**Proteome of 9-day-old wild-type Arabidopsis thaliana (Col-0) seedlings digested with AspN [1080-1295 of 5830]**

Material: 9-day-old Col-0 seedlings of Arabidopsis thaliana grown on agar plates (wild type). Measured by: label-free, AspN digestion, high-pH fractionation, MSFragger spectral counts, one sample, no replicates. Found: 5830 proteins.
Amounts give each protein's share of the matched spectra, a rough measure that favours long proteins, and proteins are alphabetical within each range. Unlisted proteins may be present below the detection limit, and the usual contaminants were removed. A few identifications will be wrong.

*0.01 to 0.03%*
gene name	protein
AAE3	Oxalate--CoA ligase
AAE7	Acetate/butyrate--CoA ligase AAE7, peroxisomal
ABCE2	ABC transporter E family member 2
ACLB-1	ATP-citrate synthase beta chain protein 1
ACR12	ACT domain-containing protein ACR12
ADF4	Actin-depolymerizing factor 4
AGD8	Probable ADP-ribosylation factor GTPase-activating protein AGD8
ALY2	THO complex subunit 4B
APT1	Adenine phosphoribosyltransferase 1, chloroplastic
At1g05150	Uncharacterized TPR repeat-containing protein At1g05150
At1g08110	Lactoylglutathione lyase
At1g14060	(thale cress) hypothetical protein
At1g18270	Ketose-bisphosphate aldolase class-II family protein
At1g26850	Probable methyltransferase PMT2
At1g29880	Glycine--tRNA ligase, mitochondrial 1
At1g31730	AP-4 complex subunit epsilon
At1g42480	TLR4 regulator/MIR-interacting MSAP protein
At1g52730	Serine-threonine kinase receptor-associated protein
At1g52780	RING-type E3 ubiquitin transferase
At1g78150	(thale cress) hypothetical protein
At1g78850	EP1-like glycoprotein 3
At1g78915	At1g78915
At2g03640	At2g03640
At2g19870	rRNA methyltransferase 1, mitochondrial
At2g27680	At2g27680/F15K20.22
At2g33840	Tyrosine--tRNA ligase 1, cytoplasmic
At2g36480	Uncharacterized protein At2g36480
At3g04600	Tryptophan--tRNA ligase, cytoplasmic
At3g12390	Nascent polypeptide-associated complex subunit alpha-like protein 1
At3g12640	RNA binding (RRM/RBD/RNP motifs) family protein
At3g15260	Probable protein phosphatase 2C 39
At3g16760	At3g16760
At3g17020	AT3g17020/K14A17_14
At3g17940	Aldose 1-epimerase
At3g22520	DUF7081 domain-containing protein
At3g49470	Nascent polypeptide-associated complex subunit alpha-like protein 2
At4g02530	Thylakoid lumenal 16.5 kDa protein, chloroplastic
At4g05150	Uncharacterized protein AT4g05150
At4g12830	AT4g12830/T20K18_180
At4g31210	DNA topoisomerase
At4g33480	At4g33480
At4g33500	Probable protein phosphatase 2C 62
At4g34730	Probable ribosome-binding factor A, chloroplastic
At4g37660	AT4g37660/F19F18_150
At5g04830	(thale cress) hypothetical protein
At5g07340	Calnexin homolog 2
At5g08650	Translation factor GUF1 homolog, chloroplastic
At5g10780	ER membrane protein complex subunit 4
At5g13450	ATP synthase subunit O, mitochondrial
At5g14240	Uncharacterized protein At5g14240
At5g16400	Thioredoxin F2, chloroplastic
At5g19370	Rhodanese-like/PpiC domain-containing protein 12, chloroplastic
At5g19900	PRLI-interacting factor A
At5g27470	Serine--tRNA ligase, cytoplasmic
At5g30490	(thale cress) hypothetical protein
At5g36230	ARM repeat superfamily protein
At5g38830	Cysteine--tRNA ligase 2, cytoplasmic
At5g52840	Probable NADH dehydrogenase [ubiquinone] 1 alpha subcomplex subunit 5, mitochondrial
At5g53620	DUF7725 domain-containing protein
At5g66420	AT5g66420/K1F13_7
At5g66720	Probable protein phosphatase 2C 80
ATE1	
ATP1	Probable pterin-4-alpha-carbinolamine dehydratase, chloroplastic
BAG7	BAG family molecular chaperone regulator 7
BHP	Serine/threonine-protein kinase 12
BIG3	Brefeldin A-inhibited guanine nucleotide-exchange protein 3
BLI	Protein BLISTER
BLP2	biotin/lipoyl attachment domain containing 3, BCCP-Like Protein 2
BRM	ATP-dependent helicase BRM
CAD5	Cinnamyl alcohol dehydrogenase 5
CAT1	Catalase-1
CBF5	H/ACA ribonucleoprotein complex subunit 4
CBSX2	CBS domain-containing protein CBSX2, chloroplastic
CHC1	Clathrin heavy chain 1
CIP4.1	COP1-interacting protein 4.1
CITRX	Thioredoxin-like protein CITRX, chloroplastic
CN-PDE1	cyclic nucleotidedependent phosphodiesterase 1
CP12-1	Calvin cycle protein CP12-1, chloroplastic
CPA	N-carbamoylputrescine amidase
CRA1	12S seed storage protein CRA1
CRR41	Protein CHLORORESPIRATORY REDUCTION 41, chloroplastic
CSN4	COP9 signalosome complex subunit 4
CSP1	Cold shock protein 1
CTPA1	Carboxyl-terminal-processing peptidase 1, chloroplastic
CXE5	Probable carboxylesterase 5
DCR	BAHD acyltransferase DCR
DDI1	Protein DNA-DAMAGE INDUCIBLE 1
DEGP7	Protease Do-like 7
DHAR2	Glutathione S-transferase DHAR2
DSK2B	Ubiquitin domain-containing protein DSK2b
DYRKP-1	plant-specific dual-specificity tyrosine phosphorylation-regulated kinase 1
EIF(ISO)4E	Eukaryotic translation initiation factor isoform 4E
EIF4A3	Eukaryotic initiation factor 4A-III homolog
EMB1144	Chorismate synthase, chloroplastic
EMB1796	Pentatricopeptide repeat-containing protein At3g49240, mitochondrial
EMB2360	Glutathione reductase, chloroplastic
EMB2369	Leucine--tRNA ligase, chloroplastic/mitochondrial
EMB2785	EMBRYO DEFECTIVE 2785
ENO3	Cytosolic enolase 3
FAP1	Fatty-acid-binding protein 1
FBA3	Fructose-bisphosphate aldolase 3, chloroplastic
FDM1	Factor of DNA methylation 1
FER1	Ferritin-1, chloroplastic
FLN1	Fructokinase-like 1, chloroplastic
GAD2	Glutamate decarboxylase 2
GCD1	Small ribosomal subunit protein mS75
GDH1	Glutamate dehydrogenase 1
GDPDL3	Glycerophosphodiester phosphodiesterase GDPDL3
GEM	GLABRA2 expression modulator
GID8	Protein GID8 homolog
GLL22	GDSL esterase/lipase 22
GLX1	Lactoylglutathione lyase GLX1
GLXI-like	Glyoxalase I-Like
GPP1	(DL)-glycerol-3-phosphatase 1, mitochondrial
GRF2	14-3-3-like protein GF14 omega
GRXS17	Monothiol glutaredoxin-S17
HACL	2-hydroxyacyl-CoA lyase
HCF244	Protein HIGH CHLOROPHYLL FLUORESCENCE PHENOTYPE 244, chloroplastic
HINT1	Adenylylsulfatase HINT1
HSK	Homoserine kinase
HSP70-16	Heat shock 70 kDa protein 16
HUP26	HYPOXIA RESPONSE UNKNOWN PROTEIN 26
I-2	Protein phosphatase inhibitor 2
IDH1	Isocitrate dehydrogenase [NAD] regulatory subunit 1, mitochondrial
ILP1	IAP-like protein 1, ARABIDOPSIS IAP-LIKE PROTEIN
IMB3	EMBRYO DEFECTIVE 2734, (karyopherin enabling the transport of the cytoplasmic HYL1
IPK2b	Inositol polyphosphate multikinase beta
IQD32	Protein IQ-DOMAIN 32
KIN7K	Kinesin-like protein KIN-7K, chloroplastic
LARP1C	La-related protein 1C
LARP6B	La-related protein 6B
MAM1	Methylthioalkylmalate synthase 1, chloroplastic
MDAR1	Monodehydroascorbate reductase 1, peroxisomal
MEE4	NADH dehydrogenase [ubiquinone] 1 alpha subcomplex subunit 13-A
MET1	Protein MET1, chloroplastic
MFP2	Peroxisomal fatty acid beta-oxidation multifunctional protein MFP2
MOR1	Protein MOR1
MSR2	Protein MANNAN SYNTHESIS-RELATED 2
MTN1	5'-methylthioadenosine nucleosidase
MUR1	GDP-mannose 4,6 dehydratase 2
MURE	UDP-N-acetylmuramoyl-L-alanyl-D-glutamate--2,6-diaminopimelate ligase MurE homolog, chloroplastic
NAD-ME1	NAD-dependent malic enzyme 1, mitochondrial
NAP1;2	Nucleosome assembly protein 1;2
NAP1;3	Nucleosome assembly protein 1;3
no	
NUDT3	Nudix hydrolase 3
OBGL	GTP-binding protein OBGC, chloroplastic
OEP37	Outer envelope pore protein 37, chloroplastic
OTU1	OVARIAN TUMOR DOMAIN-containing deubiquitinating enzyme 1
OTU2	OVARIAN TUMOR DOMAIN-containing deubiquitinating enzyme 2
OXP1	5-oxoprolinase 1
P4H2	Prolyl 4-hydroxylase 2
PAE1	Proteasome subunit alpha type-5-A
PAH2	Phosphatidate phosphatase PAH2
PAL2	Phenylalanine ammonia-lyase 2
PBB1	Proteasome subunit beta type-7-A
PCP	PORCUPINE, Sm protein E1
PDS	15-cis-phytoene desaturase, chloroplastic/chromoplastic
PER12	Peroxidase 12
PER30	Peroxidase 30
PER45	Peroxidase 45
petA	Cytochrome f
PEX5	Peroxisome biogenesis protein 5
PIN4	Auxin efflux carrier component 4
PNSL1	Photosynthetic NDH subunit of lumenal location 1, chloroplastic
PORB	Protochlorophyllide reductase B, chloroplastic
PRMT12	Probable protein arginine N-methyltransferase 1.2
PRORP1	Proteinaceous RNase P 1, chloroplastic/mitochondrial
PROTON1	PLASTICITY OF ROSETTE TO NITROGEN 1
PSAE1	Photosystem I reaction center subunit IV A, chloroplastic
psbD	Photosystem II D2 protein
PUB1	Probable ubiquitin conjugation factor E4
PUMP1	Mitochondrial uncoupling protein 1
PUX9	Plant UBX domain-containing protein 9
PVA22	Vesicle-associated protein 2-2
PYL1	Abscisic acid receptor PYL1
RAF20	RAF-like serine/threonine-protein kinase 20
RBP45A	Polyadenylate-binding protein RBP45A
RBP45B	Polyadenylate-binding protein RBP45B
RD21B	Probable cysteine protease RD21B
RFC1	Replication factor C subunit 1
RGP2	UDP-arabinopyranose mutase 2
RHM1	Trifunctional UDP-glucose 4,6-dehydratase/UDP-4-keto-6-deoxy-D-glucose 3,5-epimerase/UDP-4-keto-L-rhamnose-reductase RHM1
RIBA1	Bifunctional riboflavin biosynthesis protein RIBA 1, chloroplastic
RPS10B	Small ribosomal subunit protein eS10y
RPS15AA	Small ribosomal subunit protein uS8z/uS8w
RPS8A	Small ribosomal subunit protein eS8z
RS31	Serine/arginine-rich splicing factor RS31
SCAR2	Protein SCAR2
SDP6	Glycerol-3-phosphate dehydrogenase SDP6, mitochondrial
SEC13B	Protein transport protein SEC13 homolog B
SHM3	Serine hydroxymethyltransferase 3, chloroplastic
SKP1A	SKP1-like protein 1A
sks5	SKU5 similar 5
SMP2	Pre-mRNA-splicing factor SLU7-B
SMT1	Cycloartenol-C-24-methyltransferase
SPDSYN1	Spermidine synthase 1
SPS1	Sucrose-phosphate synthase 1
SPT6	Transcription elongation factor SPT6 homolog
SR45	Serine/arginine-rich splicing factor SR45
SS4	Probable starch synthase 4, chloroplastic/amyloplastic
STL2P	SEC12-like protein 2
SYP121	Syntaxin-121
TDX	TPR repeat-containing thioredoxin TDX
TGD2	Protein TRIGALACTOSYLDIACYLGLYCEROL 2, chloroplastic
TIF3C1	Eukaryotic translation initiation factor 3 subunit C
TIF3E1	Eukaryotic translation initiation factor 3 subunit E
TIF3F1	Eukaryotic translation initiation factor 3 subunit F
TIM44-2	Mitochondrial import inner membrane translocase subunit TIM44-2
TOL1	TOM1-like protein 1
TOL3	TOM1-like protein 3
UBC23	Probable ubiquitin-conjugating enzyme E2 23
UBP12	Ubiquitin C-terminal hydrolase 12
UKL1	Uridine/cytidine kinase UKL1, chloroplastic
VLN4	Villin-4
WHY2	Single-stranded DNA-binding protein WHY2, mitochondrial